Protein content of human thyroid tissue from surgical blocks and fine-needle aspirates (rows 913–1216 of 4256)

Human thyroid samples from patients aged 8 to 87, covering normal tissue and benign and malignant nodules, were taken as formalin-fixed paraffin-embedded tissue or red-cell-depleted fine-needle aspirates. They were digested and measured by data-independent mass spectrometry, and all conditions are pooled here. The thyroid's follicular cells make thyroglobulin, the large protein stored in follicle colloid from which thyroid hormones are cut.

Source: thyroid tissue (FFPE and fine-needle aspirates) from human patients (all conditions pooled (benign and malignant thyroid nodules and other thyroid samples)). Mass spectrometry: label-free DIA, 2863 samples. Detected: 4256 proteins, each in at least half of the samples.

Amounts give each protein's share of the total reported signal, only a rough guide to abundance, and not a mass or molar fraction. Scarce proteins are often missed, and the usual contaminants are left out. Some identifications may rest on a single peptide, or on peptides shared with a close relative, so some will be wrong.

FBP1 (Fructose-1,6-bisphosphatase 1) [P09467]: 110 ppm; ARL8B (ADP-ribosylation factor-like protein 8B) [Q9NVJ2]: 110 ppm; ZNF580 (Zinc finger protein 580) [Q9UK33]: 110 ppm; PRPF19 (Pre-mRNA-processing factor 19) [Q9UMS4]: 110 ppm; TMEM43 (Transmembrane protein 43) [Q9BTV4]: 110 ppm; HNRNPH2 (Heterogeneous nuclear ribonucleoprotein H2) [P55795]: 110 ppm; PSMD5 (26S proteasome non-ATPase regulatory subunit 5) [Q16401]: 110 ppm; SNRNP200 (U5 small nuclear ribonucleoprotein 200 kDa helicase) [O75643]: 110 ppm; SSR1 (Translocon-associated protein subunit alpha) [P43307]: 110 ppm; SIAE (Sialate O-acetylesterase) [Q9HAT2]: 110 ppm; HLA-B (HLA class I histocompatibility antigen, B alpha chain) [P01889]: 110 ppm; MTCH1 (Mitochondrial carrier homolog 1) [Q9NZJ7]: 110 ppm.
PFKL (ATP-dependent 6-phosphofructokinase, liver type) [P17858]: 110 ppm; SUMO2 (Small ubiquitin-related modifier 2) [P61956]: 110 ppm; TFAM (Transcription factor A, mitochondrial) [Q00059]: 110 ppm; RTN4RL2 (Reticulon-4 receptor-like 2) [Q86UN3]: 110 ppm; NDUFB4 (NADH dehydrogenase [ubiquinone] 1 beta subcomplex subunit 4) [O95168]: 110 ppm; HSPA4 (Heat shock 70 kDa protein 4) [P34932]: 110 ppm; HSD17B8 ((3R)-3-hydroxyacyl-CoA dehydrogenase) [Q92506]: 110 ppm; TRAP1 (Heat shock protein 75 kDa, mitochondrial) [Q12931]: 110 ppm; MAPRE1 (Microtubule-associated protein RP/EB family member 1) [Q15691]: 100 ppm; GNA11 (Guanine nucleotide-binding protein subunit alpha-11) [P29992]: 100 ppm; PEPD (Xaa-Pro dipeptidase) [P12955]: 100 ppm; ARPC5L (Actin-related protein 2/3 complex subunit 5-like protein) [Q9BPX5]: 100 ppm.
USO1 (General vesicular transport factor p115) [O60763]: 100 ppm; STX7 (Syntaxin-7) [O15400]: 100 ppm; PSMB2 (Proteasome subunit beta type-2) [P49721]: 100 ppm; MYOF (Myoferlin) [Q9NZM1]: 100 ppm; DLD (Dihydrolipoyl dehydrogenase, mitochondrial) [P09622]: 100 ppm; NUMA1 (Nuclear mitotic apparatus protein 1) [Q14980]: 100 ppm; MGST1 (Microsomal glutathione S-transferase 1) [P10620]: 100 ppm; IGHV6-1 (Immunoglobulin heavy variable 6-1) [A0A0B4J1U7]: 100 ppm; GCDH (Glutaryl-CoA dehydrogenase, mitochondrial) [Q92947]: 100 ppm; MCCC2 (Methylcrotonoyl-CoA carboxylase beta chain, mitochondrial) [Q9HCC0]: 100 ppm; LHPP (Phospholysine phosphohistidine inorganic pyrophosphate phosphatase) [Q9H008]: 100 ppm; HNRNPUL1 (Heterogeneous nuclear ribonucleoprotein U-like protein 1) [Q9BUJ2]: 100 ppm.
TAPBP (Tapasin) [O15533]: 100 ppm; CACNA2D1 (Voltage-dependent calcium channel subunit alpha-2/delta-1) [P54289]: 100 ppm; COPZ1 (Coatomer subunit zeta-1) [P61923]: 100 ppm; DNPEP (Aspartyl aminopeptidase) [Q9ULA0]: 100 ppm; TNS1 (Tensin-1) [Q9HBL0]: 100 ppm; SNX5 (Sorting nexin-5) [Q9Y5X3]: 100 ppm; HEXA (Beta-hexosaminidase subunit alpha) [P06865]: 100 ppm; PPL (Periplakin) [O60437]: 100 ppm; TMED7 (Transmembrane emp24 domain-containing protein 7) [Q9Y3B3]: 100 ppm; SNX3 (Sorting nexin-3) [O60493]: 100 ppm; NUCB1 (Nucleobindin-1) [Q02818]: 100 ppm; AUH (Methylglutaconyl-CoA hydratase, mitochondrial) [Q13825]: 100 ppm.
MAP4 (Microtubule-associated protein 4) [P27816]: 100 ppm; UGP2 (UTP--glucose-1-phosphate uridylyltransferase) [Q16851]: 100 ppm; MESD (LRP chaperone MESD) [Q14696]: 100 ppm; QDPR (Dihydropteridine reductase) [P09417]: 100 ppm; DNPH1 (5-hydroxymethyl-dUMP N-hydrolase) [O43598]: 100 ppm; PPP1R7 (Protein phosphatase 1 regulatory subunit 7) [Q15435]: 100 ppm; PSMC1 (26S proteasome regulatory subunit 4) [P62191]: 100 ppm; PLD3 (5'-3' exonuclease PLD3) [Q8IV08]: 100 ppm; NOP56 (Nucleolar protein 56) [O00567]: 100 ppm; CHMP2A (Charged multivesicular body protein 2a) [O43633]: 100 ppm; NDRG1 (Protein NDRG1) [Q92597]: 100 ppm; NDUFS3 (NADH dehydrogenase [ubiquinone] iron-sulfur protein 3, mitochondrial) [O75489]: 100 ppm.
THRAP3 (Thyroid hormone receptor-associated protein 3) [Q9Y2W1]: 100 ppm; FXR1 (RNA-binding protein FXR1) [P51114]: 100 ppm; LUC7L2 (Putative RNA-binding protein Luc7-like 2) [Q9Y383]: 100 ppm; HIBCH (3-hydroxyisobutyryl-CoA hydrolase, mitochondrial) [Q6NVY1]: 100 ppm; NAP1L1 (Nucleosome assembly protein 1-like 1) [P55209]: 100 ppm; CAVIN3 (Caveolae-associated protein 3) [Q969G5]: 100 ppm; KARS1 (Lysine--tRNA ligase) [Q15046]: 100 ppm; LTBP2 (Latent-transforming growth factor beta-binding protein 2) [Q14767]: 100 ppm; SLC25A4 (ADP/ATP translocase 1) [P12235]: 100 ppm; DES (Desmin) [P17661]: 100 ppm; STX12 (Syntaxin-12) [Q86Y82]: 99 ppm; ETF1 (Eukaryotic peptide chain release factor subunit 1) [P62495]: 99 ppm.
APEH (Acylamino-acid-releasing enzyme) [P13798]: 99 ppm; DDX6 (Probable ATP-dependent RNA helicase DDX6) [P26196]: 99 ppm; RAB13 (Ras-related protein Rab-13) [P51153]: 98 ppm; AP2B1 (AP-2 complex subunit beta) [P63010]: 98 ppm; CTBP1 (C-terminal-binding protein 1) [Q13363]: 98 ppm; SPCS3 (Signal peptidase complex subunit 3) [P61009]: 98 ppm; QARS1 (Glutamine--tRNA ligase) [P47897]: 98 ppm; SORBS2 (Sorbin and SH3 domain-containing protein 2) [O94875]: 98 ppm; MYLK (Myosin light chain kinase, smooth muscle) [Q15746]: 98 ppm; SERPINF1 (Pigment epithelium-derived factor) [P36955]: 97 ppm; ATP6V1G1 (V-type proton ATPase subunit G 1) [O75348]: 97 ppm; NUDT21 (Cleavage and polyadenylation specificity factor subunit 5) [O43809]: 97 ppm.
XPO1 (Exportin-1) [O14980]: 97 ppm; FARSB (Phenylalanine--tRNA ligase beta subunit) [Q9NSD9]: 97 ppm; DDRGK1 (DDRGK domain-containing protein 1) [Q96HY6]: 97 ppm; BCKDHA (2-oxoisovalerate dehydrogenase subunit alpha, mitochondrial) [P12694]: 97 ppm; TIAL1 (Nucleolysin TIAR) [Q01085]: 97 ppm; UFL1 (E3 UFM1-protein ligase 1) [O94874]: 96 ppm; PSMB4 (Proteasome subunit beta type-4) [P28070]: 96 ppm; DYNLRB1 (Dynein light chain roadblock-type 1) [Q9NP97]: 96 ppm; PLPBP (Pyridoxal phosphate homeostasis protein) [O94903]: 96 ppm; DPP3 (Dipeptidyl peptidase 3) [Q9NY33]: 96 ppm; REEP5 (Receptor expression-enhancing protein 5) [Q00765]: 96 ppm; SAR1A (Small COPII coat GTPase SAR1A) [Q9NR31]: 96 ppm.
SBDS (Ribosome maturation protein SBDS) [Q9Y3A5]: 95 ppm; DAZAP1 (DAZ-associated protein 1) [Q96EP5]: 95 ppm; MAPK3 (Mitogen-activated protein kinase 3) [P27361]: 95 ppm; SFXN1 (Sideroflexin-1) [Q9H9B4]: 95 ppm; OLA1 (Obg-like ATPase 1) [Q9NTK5]: 95 ppm; PNP (Purine nucleoside phosphorylase) [P00491]: 95 ppm; NDUFV1 (NADH dehydrogenase [ubiquinone] flavoprotein 1, mitochondrial) [P49821]: 95 ppm; GPD1L (Glycerol-3-phosphate dehydrogenase 1-like protein) [Q8N335]: 95 ppm; CRABP1 (Cellular retinoic acid-binding protein 1) [P29762]: 95 ppm; TARS1 (Threonine--tRNA ligase 1, cytoplasmic) [P26639]: 94 ppm; SFXN3 (Sideroflexin-3) [Q9BWM7]: 94 ppm; SDHB (Succinate dehydrogenase [ubiquinone] iron-sulfur subunit, mitochondrial) [P21912]: 94 ppm.
PRAF2 (PRA1 family protein 2) [O60831]: 94 ppm; VDAC3 (Non-selective voltage-gated ion channel VDAC3) [Q9Y277]: 94 ppm; PLGRKT (Plasminogen receptor (KT)) [Q9HBL7]: 94 ppm; USP14 (Ubiquitin carboxyl-terminal hydrolase 14) [P54578]: 94 ppm; DNASE2 (Deoxyribonuclease-2-alpha) [O00115]: 93 ppm; TFG (Protein TFG) [Q92734]: 93 ppm; PSMD14 (26S proteasome non-ATPase regulatory subunit 14) [O00487]: 93 ppm; DPP7 (Dipeptidyl peptidase 2) [Q9UHL4]: 93 ppm; GART (Trifunctional purine biosynthetic protein adenosine-3) [P22102]: 93 ppm; ITGA1 (Integrin alpha-1) [P56199]: 93 ppm; DEK (Protein DEK) [P35659]: 93 ppm; ACO1 (Cytoplasmic aconitate hydratase) [P21399]: 92 ppm.
NARS1 (Asparagine--tRNA ligase, cytoplasmic) [O43776]: 92 ppm; PRMT1 (Protein arginine N-methyltransferase 1) [Q99873]: 92 ppm; HACD3 (Very-long-chain (3R)-3-hydroxyacyl-CoA dehydratase 3) [Q9P035]: 92 ppm; PTMS (Parathymosin) [P20962]: 92 ppm; PRKACA (cAMP-dependent protein kinase catalytic subunit alpha) [P17612]: 92 ppm; LEMD2 (LEM domain-containing protein 2) [Q8NC56]: 92 ppm; CYB5B (Cytochrome b5 type B) [O43169]: 92 ppm; PSPC1 (Paraspeckle component 1) [Q8WXF1]: 92 ppm; BTF3L4 (Transcription factor BTF3 homolog 4) [Q96K17]: 92 ppm; NAP1L4 (Nucleosome assembly protein 1-like 4) [Q99733]: 91 ppm; GFPT1 (Glutamine--fructose-6-phosphate aminotransferase [isomerizing] 1) [Q06210]: 91 ppm; FAM120A (Constitutive coactivator of PPAR-gamma-like protein 1) [Q9NZB2]: 91 ppm.
ATP6V1E1 (V-type proton ATPase subunit E 1) [P36543]: 91 ppm; IPO5 (Importin-5) [O00410]: 91 ppm; CYRIB (CYFIP-related Rac1 interactor B) [Q9NUQ9]: 91 ppm; HLA-C (HLA class I histocompatibility antigen, C alpha chain) [P10321]: 91 ppm; MTCH2 (Mitochondrial carrier homolog 2) [Q9Y6C9]: 91 ppm; UCHL1 (Ubiquitin carboxyl-terminal hydrolase isozyme L1) [P09936]: 91 ppm; UBE2I (SUMO-conjugating enzyme UBC9) [P63279]: 90 ppm; ALAD (Delta-aminolevulinic acid dehydratase) [P13716]: 90 ppm; BDH1 (D-beta-hydroxybutyrate dehydrogenase, mitochondrial) [Q02338]: 90 ppm; ENTPD1 (Ectonucleoside triphosphate diphosphohydrolase 1) [P49961]: 90 ppm; GRB2 (Growth factor receptor-bound protein 2) [P62993]: 90 ppm; SPCS2 (Signal peptidase complex subunit 2) [Q15005]: 90 ppm.
JUP (Junction plakoglobin) [P14923]: 90 ppm; PSMC2 (26S proteasome regulatory subunit 7) [P35998]: 90 ppm; RPS17 (Small ribosomal subunit protein eS17) [P08708]: 90 ppm; YBX3 (Y-box-binding protein 3) [P16989]: 90 ppm; PC (Pyruvate carboxylase, mitochondrial) [P11498]: 90 ppm; RSU1 (Ras suppressor protein 1) [Q15404]: 89 ppm; PSMA2 (Proteasome subunit alpha type-2) [P25787]: 89 ppm; FLOT1 (Flotillin-1) [O75955]: 89 ppm; BAX (Apoptosis regulator BAX) [Q07812]: 89 ppm; BTD (Biotinidase) [P43251]: 89 ppm; MOGS (Mannosyl-oligosaccharide glucosidase) [Q13724]: 89 ppm; GALM (Galactose mutarotase) [Q96C23]: 89 ppm.
AP2A1 (AP-2 complex subunit alpha-1) [O95782]: 89 ppm; COPE (Coatomer subunit epsilon) [O14579]: 88 ppm; ICAM1 (Intercellular adhesion molecule 1) [P05362]: 88 ppm; RUVBL1 (RuvB-like 1) [Q9Y265]: 88 ppm; PFDN2 (Prefoldin subunit 2) [Q9UHV9]: 88 ppm; HMGA1 (High mobility group protein HMG-I/HMG-Y) [P17096]: 88 ppm; NOP58 (Nucleolar protein 58) [Q9Y2X3]: 88 ppm; API5 (Apoptosis inhibitor 5) [Q9BZZ5]: 88 ppm; CSE1L (Exportin-2) [P55060]: 87 ppm; GPNMB (Transmembrane glycoprotein NMB) [Q14956]: 87 ppm; UQCRB (Cytochrome b-c1 complex subunit 7) [P14927]: 87 ppm; CRYL1 (Lambda-crystallin homolog) [Q9Y2S2]: 87 ppm.
NDUFA4 (Cytochrome c oxidase subunit NDUFA4) [O00483]: 87 ppm; EIF3E (Eukaryotic translation initiation factor 3 subunit E) [P60228]: 87 ppm; AKR1C3 (Aldo-keto reductase family 1 member C3) [P42330]: 87 ppm; NDUFA13 (NADH dehydrogenase [ubiquinone] 1 alpha subcomplex subunit 13) [Q9P0J0]: 87 ppm; DBNL (Drebrin-like protein) [Q9UJU6]: 87 ppm; NIT1 (Deaminated glutathione amidase) [Q86X76]: 87 ppm; ARCN1 (Coatomer subunit delta) [P48444]: 86 ppm; CA2 (Carbonic anhydrase 2) [P00918]: 86 ppm; RAB18 (Ras-related protein Rab-18) [Q9NP72]: 86 ppm; ADD3 (Gamma-adducin) [Q9UEY8]: 86 ppm; S100A9 (Protein S100-A9) [P06702]: 85 ppm; OLFML3 (Olfactomedin-like protein 3) [Q9NRN5]: 85 ppm.
NSFL1C (NSFL1 cofactor p47) [Q9UNZ2]: 85 ppm; HDHD3 (Haloacid dehalogenase-like hydrolase domain-containing protein 3) [Q9BSH5]: 85 ppm; TWF1 (Twinfilin-1) [Q12792]: 85 ppm; COL8A1 (Collagen alpha-1(VIII) chain) [P27658]: 85 ppm; COASY (Bifunctional coenzyme A synthase) [Q13057]: 85 ppm; ABHD11 (sn-1-specific diacylglycerol lipase ABHD11) [Q8NFV4]: 85 ppm; ABAT (4-aminobutyrate aminotransferase, mitochondrial) [P80404]: 85 ppm; AP3B1 (AP-3 complex subunit beta-1) [O00203]: 84 ppm; CLIC3 (Chloride intracellular channel protein 3) [O95833]: 84 ppm; PRPF8 (Pre-mRNA-processing-splicing factor 8) [Q6P2Q9]: 84 ppm; PNPO (Pyridoxine-5'-phosphate oxidase) [Q9NVS9]: 84 ppm; GUSB (Beta-glucuronidase) [P08236]: 84 ppm.
HARS1 (Histidine--tRNA ligase, cytoplasmic) [P12081]: 84 ppm; SUMO1 (Small ubiquitin-related modifier 1) [P63165]: 84 ppm; TARDBP (TAR DNA-binding protein 43) [Q13148]: 84 ppm; EFHD2 (EF-hand domain-containing protein D2) [Q96C19]: 84 ppm; GNB4 (Guanine nucleotide-binding protein subunit beta-4) [Q9HAV0]: 84 ppm; THYN1 (Thymocyte nuclear protein 1) [Q9P016]: 84 ppm; A0A0B4J2D5: 84 ppm; FAM162A (Protein FAM162A) [Q96A26]: 84 ppm; HDAC1 (Histone deacetylase 1) [Q13547]: 84 ppm; ACADS (Short-chain specific acyl-CoA dehydrogenase, mitochondrial) [P16219]: 83 ppm; PSMD2 (26S proteasome non-ATPase regulatory subunit 2) [Q13200]: 83 ppm; ACTR1A (Alpha-centractin) [P61163]: 83 ppm.
MGST2 (Microsomal glutathione S-transferase 2) [Q99735]: 83 ppm; SEC24C (Protein transport protein Sec24C) [P53992]: 83 ppm; DNM1L (Dynamin-1-like protein) [O00429]: 83 ppm; PSMD8 (26S proteasome non-ATPase regulatory subunit 8) [P48556]: 83 ppm; NHERF1 (Na(+)/H(+) exchange regulatory cofactor NHE-RF1) [O14745]: 83 ppm; PFKM (ATP-dependent 6-phosphofructokinase, muscle type) [P08237]: 83 ppm; OCIAD1 (OCIA domain-containing protein 1) [Q9NX40]: 82 ppm; CLIC4 (Chloride intracellular channel protein 4) [Q9Y696]: 82 ppm; TRA2A (Transformer-2 protein homolog alpha) [Q13595]: 82 ppm; MTPN (Myotrophin) [P58546]: 82 ppm; PPP1CA (Serine/threonine-protein phosphatase PP1-alpha catalytic subunit) [P62136]: 82 ppm; ME2 (NAD-dependent malic enzyme, mitochondrial) [P23368]: 82 ppm.
CRK (Adapter molecule crk) [P46108]: 82 ppm; G3BP1 (Ras GTPase-activating protein-binding protein 1) [Q13283]: 82 ppm; UGDH (UDP-glucose 6-dehydrogenase) [O60701]: 82 ppm; EFTUD2 (116 kDa U5 small nuclear ribonucleoprotein component) [Q15029]: 82 ppm; CDIPT (CDP-diacylglycerol--inositol 3-phosphatidyltransferase) [O14735]: 81 ppm; PTPA (Serine/threonine-protein phosphatase 2A activator) [Q15257]: 81 ppm; PSMD3 (26S proteasome non-ATPase regulatory subunit 3) [O43242]: 81 ppm; TST (Thiosulfate sulfurtransferase) [Q16762]: 81 ppm; ERLIN2 (Erlin-2) [O94905]: 81 ppm; SARS1 (Serine--tRNA ligase, cytoplasmic) [P49591]: 81 ppm; NIBAN2 (Protein Niban 2) [Q96TA1]: 81 ppm; CAMK2D (Calcium/calmodulin-dependent protein kinase type II subunit delta) [Q13557]: 81 ppm.
UFM1 (Ubiquitin-fold modifier 1) [P61960]: 81 ppm; DIABLO (Diablo IAP-binding mitochondrial protein) [Q9NR28]: 81 ppm; GFUS (GDP-L-fucose synthase) [Q13630]: 81 ppm; LYN (Tyrosine-protein kinase Lyn) [P07948]: 80 ppm; HMGB2 (High mobility group protein B2) [P26583]: 80 ppm; HPRT1 (Hypoxanthine-guanine phosphoribosyltransferase) [P00492]: 80 ppm; LSM6 (U6 snRNA-associated Sm-like protein LSm6) [P62312]: 80 ppm; LPP (Lipoma-preferred partner) [Q93052]: 80 ppm; GGT5 (Glutathione hydrolase 5 proenzyme) [P36269]: 80 ppm; LYPLAL1 (Lysophospholipase-like protein 1) [Q5VWZ2]: 80 ppm; CPPED1 (Serine/threonine-protein phosphatase CPPED1) [Q9BRF8]: 80 ppm; SNRPA1 (U2 small nuclear ribonucleoprotein A') [P09661]: 80 ppm.
AFG3L2 (Mitochondrial inner membrane m-AAA protease component AFG3L2) [Q9Y4W6]: 79 ppm; SON (Protein SON) [P18583]: 79 ppm; RPE (Ribulose-phosphate 3-epimerase) [Q96AT9]: 79 ppm; ACAD8 (Isobutyryl-CoA dehydrogenase, mitochondrial) [Q9UKU7]: 79 ppm; PROS1 (Vitamin K-dependent protein S) [P07225]: 79 ppm; MARS1 (Methionine--tRNA ligase, cytoplasmic) [P56192]: 79 ppm; TNPO1 (Transportin-1) [Q92973]: 78 ppm; HRG (Histidine-rich glycoprotein) [P04196]: 78 ppm; HEBP2 (Heme-binding protein 2) [Q9Y5Z4]: 78 ppm; SUCLA2 (Succinate--CoA ligase [ADP-forming] subunit beta, mitochondrial) [Q9P2R7]: 78 ppm; PRMT5 (Protein arginine N-methyltransferase 5) [O14744]: 78 ppm; UTRN (Utrophin) [P46939]: 78 ppm.
NPC2 (NPC intracellular cholesterol transporter 2) [P61916]: 78 ppm; SNTB2 (Beta-2-syntrophin) [Q13425]: 78 ppm; GNPDA1 (Glucosamine-6-phosphate deaminase 1) [P46926]: 78 ppm; ARPC1A (Actin-related protein 2/3 complex subunit 1A) [Q92747]: 77 ppm; CELF1 (CUGBP Elav-like family member 1) [Q92879]: 77 ppm; C1QA (Complement C1q subcomponent subunit A) [P02745]: 77 ppm; ENO2 (Gamma-enolase) [P09104]: 77 ppm; UQCRQ (Cytochrome b-c1 complex subunit 8) [O14949]: 77 ppm; EFEMP1 (EGF-containing fibulin-like extracellular matrix protein 1) [Q12805]: 77 ppm; ZYX (Zyxin) [Q15942]: 76 ppm; RBM8A (RNA-binding protein 8A) [Q9Y5S9]: 76 ppm; PTGES3 (Prostaglandin E synthase 3) [Q15185]: 76 ppm.
MARCKS (Myristoylated alanine-rich C-kinase substrate) [P29966]: 76 ppm; PCP4 (Calmodulin regulator protein PCP4) [P48539]: 76 ppm; BSG (Basigin) [P35613]: 76 ppm; PSMB8 (Proteasome subunit beta type-8) [P28062]: 76 ppm; AP1B1 (AP-1 complex subunit beta-1) [Q10567]: 76 ppm; PDAP1 (28 kDa heat- and acid-stable phosphoprotein) [Q13442]: 76 ppm; PTGR1 (Prostaglandin reductase 1) [Q14914]: 76 ppm; SACM1L (Phosphatidylinositol-3-phosphatase SAC1) [Q9NTJ5]: 76 ppm; TPT1 (Translationally-controlled tumor protein) [P13693]: 76 ppm; MGP (Matrix Gla protein) [P08493]: 76 ppm; SRRT (Serrate RNA effector molecule homolog) [Q9BXP5]: 76 ppm; VASP (Vasodilator-stimulated phosphoprotein) [P50552]: 75 ppm.
TIMP1 (Metalloproteinase inhibitor 1) [P01033]: 75 ppm; TMOD3 (Tropomodulin-3) [Q9NYL9]: 75 ppm; PSMC5 (26S proteasome regulatory subunit 8) [P62195]: 75 ppm; DPM1 (Dolichol-phosphate mannosyltransferase subunit 1) [O60762]: 75 ppm; CRIP2 (Cysteine-rich protein 2) [P52943]: 75 ppm; LAMTOR4 (Ragulator complex protein LAMTOR4) [Q0VGL1]: 75 ppm; GLIPR2 (Golgi-associated plant pathogenesis-related protein 1) [Q9H4G4]: 75 ppm; UBE2M (NEDD8-conjugating enzyme Ubc12) [P61081]: 75 ppm; ACSL1 (Long-chain-fatty-acid--CoA ligase 1) [P33121]: 75 ppm; VAPA (Vesicle-associated membrane protein-associated protein A) [Q9P0L0]: 74 ppm; HSD17B12 (Very-long-chain 3-oxoacyl-CoA reductase) [Q53GQ0]: 74 ppm; ARF5 (ADP-ribosylation factor 5) [P84085]: 74 ppm.
ANP32B (Acidic leucine-rich nuclear phosphoprotein 32 family member B) [Q92688]: 74 ppm; GMPPB (Mannose-1-phosphate guanylyltransferase catalytic subunit beta) [Q9Y5P6]: 74 ppm; SNRPE (Small nuclear ribonucleoprotein E) [P62304]: 74 ppm; CRKL (Crk-like protein) [P46109]: 74 ppm; TES (Testin) [Q9UGI8]: 74 ppm; FKBP4 (Peptidyl-prolyl cis-trans isomerase FKBP4) [Q02790]: 74 ppm; SLC2A1 (Solute carrier family 2, facilitated glucose transporter member 1) [P11166]: 74 ppm; NAPA (Alpha-soluble NSF attachment protein) [P54920]: 74 ppm; PSMC6 (26S proteasome regulatory subunit 10B) [P62333]: 74 ppm; CAVIN2 (Caveolae-associated protein 2) [O95810]: 73 ppm; GCA (Grancalcin) [P28676]: 73 ppm; VPS4B (Vacuolar protein sorting-associated protein 4B) [O75351]: 73 ppm.
PDLIM5 (PDZ and LIM domain protein 5) [Q96HC4]: 73 ppm; IYD (Iodotyrosine deiodinase 1) [Q6PHW0]: 73 ppm; MTDH (Protein LYRIC) [Q86UE4]: 73 ppm; ECHDC1 (Ethylmalonyl-CoA decarboxylase) [Q9NTX5]: 73 ppm.